## Compounds identified in coastal sea spray aerosol at Imperial Beach, California

Aerosol particles were collected on filters at the coast of Imperial Beach, California, in early 2020 to study how compounds move from the ocean into the air. Organic material from the filters was analysed by non-targeted liquid chromatography with tandem mass spectrometry in positive and negative ion modes. Compounds were named by matching their fragment spectra to reference libraries, so each name is a putative identification.

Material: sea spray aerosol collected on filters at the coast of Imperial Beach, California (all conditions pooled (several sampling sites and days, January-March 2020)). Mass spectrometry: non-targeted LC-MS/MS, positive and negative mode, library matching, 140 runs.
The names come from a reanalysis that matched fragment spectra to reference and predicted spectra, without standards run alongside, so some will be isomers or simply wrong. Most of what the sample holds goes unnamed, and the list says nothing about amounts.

1,4a-Dimethyl-9-oxo-7-propan-2-yl-3,4,10,10a-tetrahydro-2H-phenanthrene-1-carboxylic acid | found in 132 of 140 runs
Loliolide | found in 102 of 140 runs
Buprofezin | found in 16 of 140 runs
Fluopyram | found in 13 of 140 runs
Terbutryn | found in 10 of 140 runs
Terbutryn sulfoxide | found in 10 of 140 runs
Pinocembrin | found in 7 of 140 runs
Trifloxystrobin | found in 7 of 140 runs

An oxidised resin acid, 7-oxodehydroabietic acid, was the most frequently matched compound. This conifer-derived compound is a common marker in atmospheric particles. Several agricultural and antifouling pesticides also appear (terbutryn with its sulfoxide, buprofezin, fluopyram, trifloxystrobin), pointing to human-derived inputs to the coastal air.